# Human RPE-1 cell lysate proteome: ADAMTS9-knockout clone versus parental cells

ADAMTS9 and its homologue ADAMTS20 are secreted metalloproteases that cleave extracellular matrix proteoglycans such as versican and aggrecan, and both are needed for primary cilium formation. A CRISPR-edited RPE-1 clone lacking ADAMTS9 was compared with the parental line. RPE-1 cells do not express ADAMTS20, so the edited clone lacks both proteases. Cell lysates were labelled with iTRAQ tags, and the comparison uses the unenriched (pre-TAILS) digest.

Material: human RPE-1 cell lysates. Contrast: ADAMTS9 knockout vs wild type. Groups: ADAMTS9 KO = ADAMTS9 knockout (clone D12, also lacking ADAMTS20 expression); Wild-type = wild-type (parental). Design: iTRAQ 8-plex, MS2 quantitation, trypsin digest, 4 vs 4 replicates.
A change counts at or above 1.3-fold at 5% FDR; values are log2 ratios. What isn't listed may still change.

Of 458 proteins tested, 7 were higher and 4 lower in “ADAMTS9 KO” than in “Wild-type”.

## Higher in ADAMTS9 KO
Fibrillin-1 (FBN1) [P35555]: +1.8, 4/4 agree
Fibronectin (FN1) [P02751]: +0.7, 4/4 agree
Thrombospondin-1 (THBS1) [P07996]: +0.7, 4/4 agree
Versican core protein (VCAN) [P13611]: +0.6, 4/4 agree
Cathepsin D (CTSD) [P07339]: +0.5, 4/4 agree
Transgelin (TAGLN) [Q01995]: +0.4, 4/4 agree
Gelsolin (GSN) [P06396]: +0.4, 4/4 agree

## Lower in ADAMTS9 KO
Plasminogen activator inhibitor 1 (SERPINE1) [P05121]: -0.9, 4/4 agree
Superoxide dismutase [Mn], mitochondrial (SOD2) [P04179]: -0.6, 4/4 agree
Spermidine synthase (SRM) [P19623]: -0.4, 4/4 agree
Serine hydroxymethyltransferase, mitochondrial (SHMT2) [P34897]: -0.4, 4/4 agree

Several extracellular matrix proteins are higher in the knockout, most strongly fibrillin-1, along with fibronectin, thrombospondin-1 and versican. Versican and fibronectin are known ADAMTS9 substrates. Only one edited clone was compared with the parental line, using technical replicates, so differences between clones cannot be excluded.